pprB – Two-component response regulator PprB, Pseudomonas aeruginosa

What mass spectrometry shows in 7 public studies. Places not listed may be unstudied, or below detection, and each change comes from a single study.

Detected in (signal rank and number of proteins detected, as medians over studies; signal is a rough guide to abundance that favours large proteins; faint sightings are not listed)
  cultured cells — #1100 of 3800 (5 studies, 920 to 1700)
  cultured cells (Pseudomonas aeruginosa with Pseudomonas phage WCHPA-P1) — #2200 of 3400 (1 study)

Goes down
  oxaborole-resistant mutant 5 vs wild type [Pseudomonas aeruginosa cultured in LB medium to early stationary phase]: 2.5× (n=4)
  oxaborole-resistant mutant 7 vs wild type [Pseudomonas aeruginosa cultured in LB medium to early stationary phase]: 2.9× (n=4)
  oxaborole-resistant mutant 10 vs wild type [Pseudomonas aeruginosa cultured in LB medium to early stationary phase]: 2.1× (n=4)
  oxaborole-resistant mutant 11 vs wild type [Pseudomonas aeruginosa cultured in LB medium to early stationary phase]: 3.6× (n=4)

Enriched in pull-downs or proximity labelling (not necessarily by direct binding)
  50 µM D3 probe enrichment vs DMSO [streptavidin enrichments of D3 probe-labelled proteins from Pseudomonas aeruginosa PAO1 cells]: 3.7× (n=4)
  100 µM D3 probe enrichment vs DMSO [streptavidin enrichments of D3 probe-labelled proteins from Pseudomonas aeruginosa PAO1 cells]: 2.9× (n=4)
  10 µM D3 probe enrichment vs DMSO [streptavidin enrichments of D3 probe-labelled proteins from Pseudomonas aeruginosa PAO1 cells]: 4× (n=4)